**Heart metabolites in C57BL/6J mice collected under pentobarbital anesthesia versus after cervical dislocation**

Hearts were collected from fasted adult male C57BL/6J mice either during deep pentobarbital anesthesia or after cervical dislocation, then frozen in liquid nitrogen within about three minutes. Metabolites were profiled by HILIC LC-MS in negative mode. Pentobarbital is a barbiturate that enhances GABA-A receptor signalling and depresses the central nervous system.

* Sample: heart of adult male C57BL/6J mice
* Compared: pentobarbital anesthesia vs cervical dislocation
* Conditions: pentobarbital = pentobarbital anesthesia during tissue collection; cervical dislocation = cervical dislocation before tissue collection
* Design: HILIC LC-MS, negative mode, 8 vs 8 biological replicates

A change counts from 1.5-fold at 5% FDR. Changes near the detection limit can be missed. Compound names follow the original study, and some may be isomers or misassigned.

Of 64 compounds compared, 8 were higher and 14 lower in “pentobarbital” than in “cervical dislocation”.

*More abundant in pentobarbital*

| molecule | fold change |
| --- | --- |
| Phosphocreatine | 5.8× |
| ATP | 3.7× |
| myo-Inositol | 2.9× |
| Citric acid | 2.9× |
| Acetoacetic acid | 2.1× |
| 2-Oxoglutaric acid | 1.9× |
| Oleic acid | 1.8× |
| Malic acid | 1.6× |

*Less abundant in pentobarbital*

| metabolite | fold change |
| --- | --- |
| Xanthine | 17× |
| Adenine | 17× |
| Uridine | 12× |
| Uracil | 10× |
| Succinic acid | 9.8× |
| Glycerol 3-phosphate | 7.9× |
| Xanthosine | 6.5× |
| Lactic acid | 6.1× |
| Ribulose 5-phosphate or Ribose 5-phosphate | 5.1× |
| AMP | 2.4× |
| Guanine | 2.1× |
| Tryptophan | 1.7× |
| Alanine | 1.7× |
| Leucine or Isoleucine | 1.5× |

Under pentobarbital, phosphocreatine and ATP are higher, and xanthine, adenine, uridine, uracil, succinate, lactate and AMP are lower. This pattern is consistent with energy stores being better preserved when the heart is still perfused at the time of removal. The same direction is seen with continuous isoflurane anesthesia.